## HVO_2345 flavin-dependent pyridine nucleotide oxidoreductase in Haloferax volcanii

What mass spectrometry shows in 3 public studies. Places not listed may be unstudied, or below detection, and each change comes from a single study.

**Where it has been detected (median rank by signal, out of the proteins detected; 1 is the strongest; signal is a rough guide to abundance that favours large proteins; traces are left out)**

cultured cells — rank 250 of 2100 (2 studies, 81 to 410)

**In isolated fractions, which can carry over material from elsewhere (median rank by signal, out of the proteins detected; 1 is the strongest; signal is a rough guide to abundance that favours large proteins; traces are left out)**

cultured cells, soluble fraction — rank 270 of 2200 (1 study)
cultured cells, membranes — rank 460 of 2200 (1 study)